# Arabidopsis thaliana SCPL44 Serine carboxypeptidase-like 44 [Q9MAR8]

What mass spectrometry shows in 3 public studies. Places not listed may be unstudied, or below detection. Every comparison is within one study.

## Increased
seeds of Arabidopsis thaliana accession Col-0; imbibed (48 h) vs after-ripened seeds, monosomal fraction: quantified only in Col IM mono (n=3)

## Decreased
seeds of Arabidopsis thaliana Col-0; 72 h vs 48 h after imbibition: 2.3x (n=3)
seeds of Arabidopsis thaliana accession Cvi-0 vs seeds of Arabidopsis thaliana accession Col-0; Cvi-0 vs Col-0, imbibed seeds, monosomal fraction: 37x (n=3)
seeds of Arabidopsis thaliana accession Cvi-0 vs seeds of Arabidopsis thaliana accession Col-0; Cvi-0 vs Col-0, imbibed seeds, polysomal fraction: 59x (n=3)
whole seedlings of Arabidopsis thaliana Col-0 grown 3 days in the dark; 72 h white light vs 0 h (etiolated): 2.7x (n=3)
whole seedlings of Arabidopsis thaliana Col-0 grown 3 days in the dark; 96 h white light vs 0 h (etiolated): 2.6x (n=3)